P0009G03.2-1 (Os01g0150000 protein) in Oryza sativa [A0A0P0UY87]

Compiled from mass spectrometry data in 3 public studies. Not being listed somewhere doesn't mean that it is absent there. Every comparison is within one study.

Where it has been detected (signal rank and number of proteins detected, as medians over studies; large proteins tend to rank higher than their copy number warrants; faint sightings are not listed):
- leaf; rank 2100 of 7700 (2 studies, 2000 to 2200)
- cultured cells; rank 1300 of 1900 (1 study)
- seed; rank 3400 of 6000 (1 study)

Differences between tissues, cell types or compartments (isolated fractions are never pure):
- seed vs leaf, in Oryza sativa: 2.4x lower (n=3)